## Macaca mulatta Putative monooxygenase p33MONOX (KIAA1191)

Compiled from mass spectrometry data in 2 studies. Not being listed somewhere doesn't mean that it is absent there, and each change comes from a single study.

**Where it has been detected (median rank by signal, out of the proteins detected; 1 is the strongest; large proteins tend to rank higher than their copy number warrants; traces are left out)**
  kidney — rank 3900 of 5900 (1 study)
  superior temporal gyrus — rank 4100 of 6000 (1 study)

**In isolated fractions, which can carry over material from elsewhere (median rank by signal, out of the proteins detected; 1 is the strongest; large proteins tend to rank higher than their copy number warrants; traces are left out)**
  prefrontal cortex, heat-stable fraction — rank 350 of 1200 (1 study)